ANXA13, Annexin A13 in Homo sapiens [P27216]

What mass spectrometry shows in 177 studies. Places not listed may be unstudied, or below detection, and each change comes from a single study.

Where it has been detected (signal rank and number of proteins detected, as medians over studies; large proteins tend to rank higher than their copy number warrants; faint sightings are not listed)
jejunal mucosa [rank 260 of 6400 (1 study)]
pancreatic duct-like organoids [rank 230 of 4200 (1 study)]
jejunal enterocytes [rank 350 of 6200 (1 study)]
transplanted colon organoids [rank 360 of 4700 (1 study)]
SW1463 cells [rank 540 of 8600 (1 study)]
patient-derived tumoroids [rank 480 of 6600 (1 study)]
bile [rank 290 of 2000 (2 studies, 280 to 310)]
colon goblet cells [rank 630 of 6800 (1 study)]
HT-29 cells [rank 800 of 9100 (3 studies, 380 to 3000)]
duodenum [rank 330 of 1500 (1 study)]
intestine [rank 440 of 2200 (1 study)]
feces [rank 240 of 610 (1 study)]
amniotic fluid [rank 470 of 1700 (2 studies, 280 to 660)]
cholangiocytes [rank 1000 of 7500 (1 study)]
small intestine epithelium [rank 360 of 890 (1 study)]
bile duct [rank 680 of 2800 (2 studies, 380 to 980)]
ileum [rank 770 of 3500 (1 study)]
bronchoalveolar lavage fluid [rank 640 of 1800 (1 study)]
choroid plexus organoids [rank 1200 of 6300 (1 study)]
lung microvascular endothelial cells [rank 1100 of 4600 (1 study)]
BT40 cells [rank 1100 of 4600 (1 study)]
kidney tubules [rank 1100 of 5000 (1 study)]
intestinal organoid monolayers (Homo sapiens with microbial community) [rank 1300 of 6300 (1 study)]
A549 cells (Homo sapiens with Severe acute respiratory syndrome coronavirus 2) [rank 1200 of 6000 (2 studies, 1100 to 1400)]
AsPC-1 cells [rank 1100 of 4000 (3 studies, 970 to 1700)]
colorectal cancer organoids [rank 1200 of 4600 (2 studies, 400 to 1900)]
A549 cells (Homo sapiens with Simian adenovirus Y25 with Severe acute respiratory syndrome coronavirus 2) [rank 1400 of 6400 (1 study)]
leukemic stem/progenitor cells [rank 1600 of 7800 (1 study)]
terminal ileum [rank 750 of 1500 (1 study)]
A549-hACE2 cells [rank 1600 of 6700 (1 study)]
3D intestinal model [rank 660 of 1100 (1 study)]
ileal surface epithelium [rank 650 of 1100 (1 study)]
enteroids [rank 1600 of 6300 (1 study)]
colon [rank 1300 of 4300 (6 studies, 870 to 2500)]
sperm [rank 1500 of 5000 (5 studies, 1200 to 3100)]
tumor interstitial fluid [rank 990 of 2200 (1 study)]
intestinal epithelial cell monolayers [rank 1600 of 5500 (1 study)]
mobilized peripheral blood CD34+ cells [rank 2000 of 8300 (1 study)]
kidney tubulointerstitium [rank 1800 of 6800 (1 study)]
A549-hACE2 cells (Homo sapiens with Severe acute respiratory syndrome coronavirus 2) [rank 1800 of 6700 (1 study)]
colon organoids [rank 2000 of 7500 (1 study)]
A549 cells (Homo sapiens with Influenza A virus) [rank 2000 of 7100 (4 studies, 1300 to 3900)]
colorectal adenoma [rank 1800 of 5200 (2 studies, 1700 to 1800)]
A549 cells [rank 2100 of 6400 (23 studies, middle half 1500 to 2700)]
fibroblasts [rank 1800 of 4700 (2 studies, 1400 to 2200)]
colorectal tumor [rank 2200 of 7000 (2 studies, 2200 to 2300)]
kidney cortex [rank 1800 of 4600 (2 studies, 1700 to 2000)]
rectal cancer [rank 1700 of 4000 (1 study)]
Caco-2 cells (Homo sapiens with Severe acute respiratory syndrome coronavirus 2) [rank 2000 of 5200 (3 studies, 620 to 4800)]
colon mucosa [rank 1700 of 3700 (4 studies, 1300 to 2000)]
gastric cancer cell lines [rank 2500 of 7500 (1 study)]
kidney [rank 1900 of 4200 (4 studies, 1700 to 3500)]
iPSC-derived cardioids [rank 2000 of 4600 (1 study)]
decidua [rank 1300 of 1900 (1 study)]
ascending colon [rank 1400 of 2300 (1 study)]
pancreatic neuroendocrine neoplasm [rank 2500 of 7000 (1 study)]
blood neutrophils [rank 1800 of 3500 (2 studies, 1500 to 2100)]
SW620 cells [rank 2500 of 6800 (1 study)]
KM12SM cells [rank 2500 of 6700 (1 study)]
uterine fluid [rank 1500 of 2400 (1 study)]
pancreas [rank 2500 of 6300 (2 studies, 1400 to 3600)]
liver [rank 2200 of 4900 (12 studies, middle half 2000 to 2400)]
A549-ACE2 cells [rank 2600 of 6000 (2 studies, 1400 to 3800)]
skin fibroblasts [rank 2400 of 5000 (2 studies, 1400 to 3400)]
MCF10A cells [rank 3100 of 8400 (2 studies, 1400 to 4800)]
hepatocyte spheroids [rank 1900 of 3100 (2 studies, 1700 to 2100)]
UMRC-2 cells [rank 1700 of 2400 (1 study)]
KM12C cells [rank 2800 of 6800 (1 study)]
A549-ACE2 cells (Homo sapiens with Severe acute respiratory syndrome coronavirus 2) [rank 2700 of 6000 (2 studies, 1600 to 3800)]
esophagus [rank 2400 of 4600 (2 studies, 1200 to 3500)]
A549 cells (Homo sapiens with Human adenovirus C serotype 5) [rank 2700 of 5600 (1 study)]
Huh7 cells [rank 3100 of 7400 (3 studies, 2600 to 4600)]
pancreatic stellate cells [rank 2400 of 4200 (1 study)]
hepatocytes [rank 2700 of 4800 (2 studies, 1800 to 3500)]
primary hepatocytes [rank 2800 of 5400 (2 studies, 2400 to 3300)]
exocrine pancreas parenchyma [rank 3000 of 5900 (1 study)]
Caco-2 cells [rank 2700 of 5000 (2 studies, 620 to 4900)]
luminal progenitor cells [rank 3100 of 5800 (1 study)]
MIA PaCa-2 cells [rank 3400 of 6900 (2 studies, 2600 to 4200)]
Huh7 cells (Homo sapiens with SARS coronavirus) [rank 3500 of 6500 (1 study)]
Huh7 cells (Homo sapiens with MERS coronavirus) [rank 3800 of 6900 (1 study)]
jejunal enteroids [rank 3800 of 6700 (1 study)]
HBEC3-KT cells [rank 3200 of 4600 (1 study)]
Capan-2 cells [rank 3300 of 4900 (1 study)]
Calu-3 cells (Homo sapiens with Severe acute respiratory syndrome coronavirus 2) [rank 4200 of 7500 (2 studies)]
Calu-3 cells [rank 4300 of 7400 (2 studies, 4200 to 4400)]
pancreatic stroma [rank 3700 of 5300 (1 study)]
A549-ACE2 cells (Homo sapiens with Severe acute respiratory syndrome-related coronavirus) [rank 3900 of 5700 (1 study)]
LS180 cells [rank 5400 of 11000 (1 study)]
metastatic pancreatic ductal adenocarcinoma tumor [rank 4400 of 7000 (1 study)]
SUM159PT cells [rank 4800 of 7200 (1 study)]
lymphoma cell lines [rank 5400 of 9100 (1 study)]
liver metastasis [rank 4700 of 7000 (1 study)]

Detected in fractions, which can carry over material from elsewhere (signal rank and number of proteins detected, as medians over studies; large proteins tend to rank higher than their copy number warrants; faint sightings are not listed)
amniotic fluid, extracellular vesicles [rank 40 of 3400 (3 studies, 19 to 140)]
Caco-2 cells, extracellular vesicles [rank 51 of 1700 (1 study)]
HT-29 cells, extracellular vesicles [rank 200 of 2300 (1 study)]
Caco-2 cells, membranes [rank 320 of 2600 (1 study)]
urine, extracellular vesicles [rank 440 of 2200 (2 studies, 310 to 560)]
ascites, extracellular vesicles [rank 870 of 2900 (1 study)]
A549 cells, early endosomes (Homo sapiens with Influenza A virus) [rank 1600 of 7400 (1 study)]
A549 cells, late endosomes (Homo sapiens with Influenza A virus) [rank 1800 of 7200 (1 study)]

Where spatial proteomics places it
plasma membrane [A549 cells]

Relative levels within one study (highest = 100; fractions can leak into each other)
liver cancer cell lines 100, large intestine cancer cell lines 98, pancreas cancer cell lines 51, stomach cancer cell lines 43, down to breast cancer cell lines 27
HT-29 cells 100, RKO cells 4, induced pluripotent stem cells 4
subcutis 100, dermis 91, stratum corneum 16, epidermis 7
Caco-2 cells membranes 100
CAL-33 cells 100, SK-N-AS cells 42, HEK293T cells 7, Jurkat cells 3
white adipose tissue 100, adipocytes 47, stromal vascular fraction 43
HuH-1 cells 100, SNU-387 cells 48, SNU-182 cells 26, PH5CH hepatocytes 25, down to HepG2 cells 6
AsPC-1 cells 100, PANC-1 cells 3
HuH-1 cells 100, SNU-387 cells 48, SNU-182 cells 26, PH5CH cells 25, down to HepG2 cells 6
fractions of DiFi cells: extracellular vesicles 100, heavy extracellular vesicles 19
K562 cells 100, NOMO-1 cells 47, MOLM-16 cells 43

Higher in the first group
MDM2 knockout vs non-targeting control, both infected with SARS-CoV-2 — human A549 lung adenocarcinoma cells expressing ACE2 and H2B-mRFP, infected with SARS-CoV-2 — 1.6x (n=4)
RTCB knockout vs non-targeting control, both pre-treated with interferon alpha — human A549 lung adenocarcinoma cells pre-treated with interferon alpha — 2.7x (n=4)
doxycycline-induced EWSR1-FLI1 knockdown vs untreated — human A673 Ewing sarcoma cells with doxycycline-inducible EWSR1-FLI1 shRNA — 4x (n=3)
goblet cells vs stem cells — goblet cells of human colon organoids grown in vitro vs stem cells of human colon organoids grown in vitro — 1.9x (n=3)
gefitinib-resistant HCC827/GR vs parental HCC827 — human HCC827 lung adenocarcinoma cells — quantified only in GR resistant (n=3)
PNPLA3-I148M vs wild-type PNPLA3 — human Hep3B hepatoma cells with endogenous PNPLA3 (HiBiT-tagged) — 2x (n=8)
PNPLA3-I148M vs wild-type PNPLA3, both treated with oleic acid for 16 h — human Hep3B hepatoma cells with endogenous PNPLA3 (HiBiT-tagged) — 2.7x (n=8)
two weeks vs one week in culture, untreated — 3D spheroids of primary human hepatocytes — 1.9x (n=3)
basal-out suspension culture vs Matrigel culture, both in differentiation medium for 6 days — human jejunal enteroids derived from adult stem cells — 14x (n=4)
apical-out suspension culture vs Matrigel culture, both in differentiation medium for 6 days — human jejunal enteroids derived from adult stem cells — 26x (n=4)
palbociclib (7 days) vs DMSO, serum-free medium for the last 24 h — human MDA-MB-231 breast cancer cells — 1.4x (n=3)
day 59 duct-like organoids vs day 13 pancreatic progenitors — pancreatic cells differentiated in vitro from human embryonic stem cell line HUES8 — 15x (n=3)

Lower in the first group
IFN-beta deltaS13 10x vs mock — human A549 lung epithelial cells carrying an ISG15-promoter Renilla reporter (AIR cells) — 1.6x (n=3)
term vs second trimester gestation — extracellular vesicles isolated from human amniotic fluid — 52x (n=6)
ancestral SARS-CoV-2 (3 days) vs UV-inactivated ancestral virus — human Calu-3 lung adenocarcinoma cells — 1.4x (n=3)
ancestral SARS-CoV-2 (3 days) vs not infected — human Calu-3 lung adenocarcinoma cells — 1.5x (n=3)
alpha variant SARS-CoV-2 (3 days) vs not infected — human Calu-3 lung adenocarcinoma cells — 1.8x (n=3)
ancestral SARS-CoV-2 (7 days) vs UV-inactivated ancestral virus — human Calu-3 lung adenocarcinoma cells — 2x (n=3); this study has 2 more such comparisons
colon tumour vs non-tumour mucosa — extracellular vesicles isolated from the interstitium of human colon tissue — 3x (n=10)
primary colorectal carcinoma vs normal adjacent mucosa — colon tissue of patients with metastatic colorectal cancer — 4.3x (n=4)
colorectal cancer tumor vs adjacent normal tissue — colon tissue from colorectal cancer patients — 1.8x (n=45)
STIL vs FOXJ1-negative epithelium — laser-microdissected epithelial cells from human fallopian tube lesions and high-grade serous carcinoma — 5.8x (n=8)
serum-free substitute vs fetal bovine serum at seeding, 1 week culture — 3D spheroids of primary human hepatocytes — 1.7x (n=4)
serum-free substitute vs fetal bovine serum at seeding, 2 weeks culture — 3D spheroids of primary human hepatocytes — 1.8x (n=4)
MERS-CoV infection (24 h) vs mock — human Huh7 hepatoma cells — 1.5x (n=3)
SARS-CoV infection (24 h) vs mock — human Huh7 hepatoma cells — 1.4x (n=3)
SARS-CoV infection (48 h) vs mock — human Huh7 hepatoma cells — 1.5x (n=3)
ulcer edge vs paired non-involved tissue — ileal biopsies from patients with Crohn's disease — 1.8x (n=8)
Crohn's disease vs healthy control — intestinal biopsies (ileum or colon) from newly diagnosed, treatment-naive patients and healthy controls — 3.3x (n=67)
day 34 vs day 22 of differentiation — kidney organoids differentiated from human induced pluripotent stem cells — 3x (n=3)
hepatocellular carcinoma vs intrahepatic cholangiocarcinoma on normal liver — fresh-frozen tumour tissue from patients with liver or bile duct cancers — 8.3x (n=6)
PLXNB2 siRNA knockdown vs control siRNA, both as clusters — human MDA-MB-231 breast cancer cells — 2.6x (n=3)
temozolomide for 6 days vs untreated — human U251 glioblastoma cells under continuous temozolomide treatment — 1.8x (n=5)

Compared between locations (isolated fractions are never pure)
heavy EVs vs small EVs — conditioned medium of human DiFi colorectal cancer cells grown in a 3D hollow-fiber bioreactor — 2.6x lower (n=4)
non-vesicular fraction vs small EVs — conditioned medium of human DiFi colorectal cancer cells grown in a 3D hollow-fiber bioreactor — quantified only in Small EVs (n=4)
FOXJ1-positive vs FOXJ1-negative epithelium — laser-microdissected epithelial cells from human fallopian tube lesions and high-grade serous carcinoma — 2.5x higher (n=25)
HepG2 cells vs PH5CH hepatocytes — Homo sapiens — 4x lower (n=3)
HT-29 cells vs iPSCs — Homo sapiens — 27x higher (n=3)
whole adipose tissue vs stromal vascular fraction — Homo sapiens — 2.4x higher (n=7)